# rplB, Large ribosomal subunit protein uL2, Helicobacter pylori

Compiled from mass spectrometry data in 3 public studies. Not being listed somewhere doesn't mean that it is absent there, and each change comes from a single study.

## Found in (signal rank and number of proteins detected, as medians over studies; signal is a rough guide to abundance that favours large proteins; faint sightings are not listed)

cultured cells  #60 of 1100 (3 studies, 28 to 150)

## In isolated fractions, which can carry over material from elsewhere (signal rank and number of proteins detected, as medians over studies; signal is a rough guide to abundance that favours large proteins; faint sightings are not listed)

cultured cells, shaving supernatant  #87 of 800 (1 study)

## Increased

shaving supernatant of live Helicobacter pylori strain J99 cells | trypsin shaving vs no trypsin, 10 min, unfixed cells | 2.1x (n=4)
shaving supernatant of live Helicobacter pylori strain J99 cells | trypsin shaving vs no trypsin, 20 min, unfixed cells | 2.3x (n=4)
shaving supernatant of live Helicobacter pylori strain J99 cells | trypsin shaving vs no trypsin, 30 min, unfixed cells | 2.4x (n=4)
shaving supernatant of live Helicobacter pylori strain J99 cells | trypsin shaving vs no trypsin, 10 min, PFA-fixed cells | 2x (n=4)